== sucA, 2-oxoglutarate dehydrogenase, E1 component, Azotobacter vinelandii [[gene=sucA]] ==

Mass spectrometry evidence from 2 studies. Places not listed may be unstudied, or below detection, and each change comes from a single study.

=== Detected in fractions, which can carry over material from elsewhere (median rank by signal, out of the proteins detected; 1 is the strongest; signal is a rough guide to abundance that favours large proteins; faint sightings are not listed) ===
cultured cells, partially purified extract [#6 of 1300 (1 study)]
cultured cells, cytoplasm [#58 of 750 (1 study)]
cultured cells, outer membrane [#84 of 430 (1 study)]